Title: PDSS1 – All trans-polyprenyl-diphosphate synthase PDSS1 in Homo sapiens

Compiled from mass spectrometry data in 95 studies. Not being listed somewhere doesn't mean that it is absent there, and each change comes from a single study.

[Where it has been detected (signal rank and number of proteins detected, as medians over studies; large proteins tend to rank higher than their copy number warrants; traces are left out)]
T-REx-293 cells	rank 3000 of 8900 (1 study)
MFM223 and MDA-MB-231 cells	rank 3500 of 6900 (1 study)
HepG2 cells	rank 3800 of 8200 (2 studies, 2000 to 5700)
OVCAR-8 cells	rank 3300 of 6000 (1 study)
AML cells	rank 3600 of 6200 (2 studies, 3100 to 4100)
OV231 cells	rank 3900 of 7200 (1 study)
THP-1 cells	rank 3600 of 5700 (2 studies, 2800 to 4300)
SK-MEL-147 cells	rank 4200 of 8000 (1 study)
PEO1 cells	rank 3800 of 6300 (1 study)
U2OS cells	rank 4400 of 8000 (1 study)
Mast97 cells	rank 4600 of 8700 (1 study)
HCT116 cells	rank 4200 of 7200 (3 studies, 4200 to 6100)
BLM cells	rank 4400 of 7700 (1 study)
A673 cells	rank 4000 of 6300 (1 study)
MAST109 cells	rank 4800 of 8700 (1 study)
KM12C cells	rank 4300 of 6800 (1 study)
SW620 cells	rank 4300 of 6800 (1 study)
1321N1 cells	rank 5500 of 11000 (1 study)
VL-17A cells	rank 4100 of 6100 (1 study)
lymphoma cell lines	rank 5100 of 9100 (1 study)
osteoblasts	rank 4500 of 7100 (1 study)
OVCAR-3 cells	rank 4600 of 7300 (1 study)
NCI-H1975 cells	rank 4700 of 7900 (1 study)
HEK293 cells	rank 4700 of 7600 (2 studies, 4500 to 4800)
KCNR cells	rank 5100 of 8700 (1 study)
K562 cells	rank 4700 of 7300 (4 studies, 3200 to 5200)
BE(2)-C cells	rank 4800 of 7400 (1 study)
MCF7 cells	rank 4700 of 7300 (5 studies, 4100 to 5800)
A549 cells	rank 5000 of 8100 (2 studies, 4600 to 5300)
Flp-In T-REx 293 cells	rank 5100 of 8300 (1 study)
NCI-H2030 cells	rank 5000 of 7900 (1 study)
Jurkat cells	rank 5000 of 7700 (3 studies, 4900 to 6000)
SK-MEL-2 cells	rank 4600 of 6600 (1 study)
SH-SY5Y cells	rank 5500 of 9000 (4 studies, 4400 to 6500)
colon organoids	rank 5000 of 7400 (1 study)
LM2 cells	rank 5000 of 7400 (1 study)
Huh7 cells	rank 5200 of 7600 (3 studies, 4700 to 7600)
T-ALL cells	rank 5200 of 7500 (1 study)
iPSC-derived cardiomyocytes	rank 6300 of 11000 (1 study)
HT-1080 cells	rank 5500 of 8200 (1 study)
fibroblasts	rank 5300 of 7600 (1 study)
Huh7 cells (Homo sapiens with Severe acute respiratory syndrome coronavirus 2)	rank 5300 of 7600 (1 study)
KYSE-270 cells	rank 5600 of 8300 (1 study)
LS1034 cells	rank 5400 of 7900 (1 study)
HEK293T cells	rank 5900 of 9000 (4 studies, 3700 to 6900)
MDA-MB-231 cells	rank 6100 of 9500 (2 studies, 5700 to 6500)
LNCaP cells	rank 6100 of 8800 (1 study)
MIA PaCa-2 cells	rank 6000 of 8600 (1 study)
SW1463 cells	rank 6000 of 8600 (1 study)
D283 Med cells	rank 6500 of 9600 (1 study)
prostate cancer cells	rank 6700 of 9600 (1 study)
embryoid bodies	rank 6600 of 9500 (1 study)

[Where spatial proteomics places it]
mitochondrion	NCI-H1975 cells, NCI-H2009 cells, Flp-In 293 cells, HEK293 cells
mitochondrial matrix	HEK293 cells, HCC827 cells, NCI-H322 cells, U251 cells

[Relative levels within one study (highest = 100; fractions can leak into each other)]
SK-BR-3 cells 100, HCC1937 cells 93, HCC1569 cells 84, HCC1954 cells 72, down to MCF7 cells 48
HCC2157 cells 100, MDA-MB-453 cells 53, HCC1937 cells 52, HCC1599 cells 49, down to SUM185PE cells 38
MOLT-4 cells 100, A3 cells 87, TANOUE cells 85, Jurkat cells 85, down to MHH-CALL-4 cells 25
K562 cells 100, MCF7 cells 46, A549 cells 12, LNCaP cells 6, down to U2OS cells 3
fractions of MDA-MB-231 cells: motile vesicles 100, large extracellular vesicles 51, blebbisomes 43, small extracellular vesicles 7

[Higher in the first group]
PeS-9 (4 µM, 4 h) vs DMSO vehicle, in human 22Rv1 prostate cancer cells: 2.3× (n=3)
SARS-CoV-2 infection vs mock, in primary human brain astrocytes cultured from healthy cortical tissue: 1.3× (n=3)
HIV-1 and SARS-CoV-2 co-infection vs mock, in primary human brain astrocytes cultured from healthy cortical tissue: 1.4× (n=3)
embryoid body differentiation vs undifferentiated stem cells, in embryoid bodies differentiated from human HS980 embryonic stem cells vs human HS980 embryonic stem cells: 1.4× (n=3)
hypoxia (1% O2, 1 week) vs normoxia (21% O2), in human HEK293 wild-type cells: 1.6× (n=3)
day 17 of differentiation vs day 0 iPSCs, in human Ff-I01 iPSCs differentiated into hepatocyte-like cells in 2D culture: 2.2× (n=2)
LNCaP prostate cancer cells vs benign RWPE-1 cells, both in MEM, in human LNCaP prostate cancer cells vs human RWPE-1 benign prostate epithelial cells: 1.9× (n=3)
rosiglitazone vs DMSO (8 days), in in vitro differentiated human SGBS adipocytes: 1.5× (n=3)
MPP8 knockout vs non-targeting control, in human SK-N-BE2 neuroblastoma cells expressing Cas9: quantified only in MPP8 knockout (n=3)
hTERT and SV40 T antigen immortalization vs parental cells, in human TIG-3 diploid fibroblasts: 6.5× (n=4)
TBXT-inhibiting DARPin D4 vs control DARPin E3_5, both with non-targeting sgRNA, in human UM-Chor1 chordoma cells expressing Cas9: 7.2× (n=3)

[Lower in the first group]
gefitinib (48 h) vs untreated, both with control siRNA, in human A431 epidermoid carcinoma cells: 1.4× (n=3)
SARS-CoV-2 infection (24 h) vs uninfected, in human A549-ACE2 cells: 1.3× (n=2)
covalent PIN1 inhibitor CL71 vs DMSO, in cultured human cells: 1.5× (n=2)
covalent PIN1 inhibitor CL74 vs DMSO, in cultured human cells: 1.5× (n=2)
Torin plus ATR inhibitor vs Torin alone, in cultured human cells (FamB set): 1.5× (n=4)
FBL knockdown vs scrambled control, 96 h, in cultured human cells: 1.6× (n=3)
TGFB1 (10 ng/mL, 48 h) vs untreated, in human HCCLM3 hepatocellular carcinoma cells: quantified only in untreated (n=3)
auxin-induced UPF1 depletion (24 h) vs DMSO, in human HCT116 cells with auxin-inducible degron-tagged UPF1: 1.8× (n=4)
ATP5MG-tFT expression vs no fusion protein, in human HEK293 Flp-In T-REx cells: quantified only in no fusion (n=4)
AOX expression in COX6B1 knockout vs COX6B1 knockout, in human HEK293 cells: 2.6× (n=3)
chronic heat stress 39 °C for 1 day vs 37 °C, Hsp90β knockout, in human HEK293T cells: 1.5× (n=3)
PHD2 and GSTP1 double knockout vs control, in human HT29 colorectal cancer cells: 1.7× (n=3)
serum starvation (0.01% FBS, 1 day) vs complete medium, in proliferative early-passage human IMR90 lung fibroblasts: 1.7× (n=3)
day 2 vs day 0 of neuronal differentiation, in H9 human embryonic stem cells differentiating into induced neurons by NGN2 induction: 1.6× (n=2)
day 4 vs day 0 of neuronal differentiation, in H9 human embryonic stem cells differentiating into induced neurons by NGN2 induction: 2.3× (n=2)
day 6 vs day 0 of neuronal differentiation, in H9 human embryonic stem cells differentiating into induced neurons by NGN2 induction: 2.4× (n=2)
day 8 vs day 0 of neuronal differentiation, in H9 human embryonic stem cells differentiating into induced neurons by NGN2 induction: 2.8× (n=2); this study has 2 more such comparisons
day 7 of neuronal induction vs undifferentiated iPSCs, in human iPSC-derived cells carrying doxycycline-inducible NGN2, cultured feeder-free: 2.1× (n=3)
day 14 of neuronal induction vs undifferentiated iPSCs, in human iPSC-derived cells carrying doxycycline-inducible NGN2, cultured feeder-free: 2.2× (n=3)
10 nM R1881 vs ethanol vehicle, in human LNCaP cells grown in charcoal-stripped serum medium: 2.1× (n=3)
STARD7 shRNA knockdown vs control shRNA, in human MCF7 breast cancer cells: quantified only in control (n=3)
long-term estrogen-deprived (LTED) cells in their own estrogen-free medium vs parental cells in normal medium, in human MCF7 breast cancer cells: 1.7× (n=3)
IFN-γ (48 h) vs no IFN-γ, both with negative control siRNA, in human NCI-H1944 lung adenocarcinoma cells: 1.6× (n=3)
IFN-γ (48 h) vs no IFN-γ, both with PTP4A1 siRNA, in human NCI-H1944 lung adenocarcinoma cells: 1.4× (n=3)
MEK inhibitor (72 h) vs DMSO, in human high-grade serous ovarian cancer cells: 1.9× (n=3)
RMC-7977 (24 h) vs DMSO, in human PANC-1 pancreatic cancer cells: 1.6× (n=3)
RMC-7977 (168 h) vs DMSO, in human PANC-1 pancreatic cancer cells: 2× (n=3)
olaparib plus abiraterone (24 h) vs untreated, in patient-derived organoids from metastatic prostate cancer (line B110L): 1.6× (n=2)
olaparib plus abiraterone vs olaparib alone (24 h), in patient-derived organoids from metastatic prostate cancer (line B110L): 1.5× (n=2)
DOT1L inhibitor plus EZH2 inhibitor vs DMSO, in human SU-DHL-6 diffuse large B cell lymphoma cells: 1.6× (n=4)
acidic pH 6.4 vs pH 7.4, both in hypoxia, in human SW1222 colorectal cancer cells: 1.7× (n=3)
prostratin vs untreated, in human U1 promonocytic cells latently infected with HIV-1: 1.3× (n=3)
DON plus prostratin vs untreated, in human U1 promonocytic cells latently infected with HIV-1: 1.3× (n=3)

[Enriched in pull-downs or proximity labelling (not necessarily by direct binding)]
ATP5A pull-down vs mitochondrial-targeted control, empty vector, DMSO, in streptavidin pull-downs of mitochondrial fractions from human cultured cells expressing TurboID (BF) fusions: 2.5× (n=3)
NDUFAB1-FLAG pull-down vs wild-type control pull-down, in anti-FLAG pull-downs from human HEK293T cells: quantified only in NDUFAB1-FLAG (n=3)

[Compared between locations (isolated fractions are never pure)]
MoVes vs small EVs, in extracellular vesicles from human MDA-MB-231 breast cancer cells: 15× higher (n=3)